**ZMO0390 Uncharacterized protein in Zymomonas mobilis**

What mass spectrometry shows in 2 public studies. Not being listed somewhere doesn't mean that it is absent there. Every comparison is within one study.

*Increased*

- cell pellets of Zymomonas mobilis ZM4 expressing Caulobacter crescentus glycosyl hydrolase GH3 | cellobiose-adapted growth vs glucose growth | 2.2x (n=3)
- cell pellets of Zymomonas mobilis ZM4 expressing Caulobacter crescentus glycosyl hydrolase GH3 | sucrose-adapted growth vs glucose growth | 9.7x (n=3)
- extracellular fraction (culture supernatant) of Zymomonas mobilis ZM4 expressing Caulobacter crescentus glycosyl hydrolase GH3 | sucrose-adapted growth vs glucose growth | 11x (n=3)
- Zymomonas mobilis ZM4 cultures grown anaerobically | 50% hydrolysate vs minimal medium | 3.4x (n=3)

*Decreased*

- Zymomonas mobilis ZM4 cultures grown anaerobically | 25% hydrolysate vs minimal medium | quantified only in Minimal medium (n=3)
- Zymomonas mobilis ZM4 cultures grown anaerobically | 100% hydrolysate vs minimal medium | 4.5x (n=3)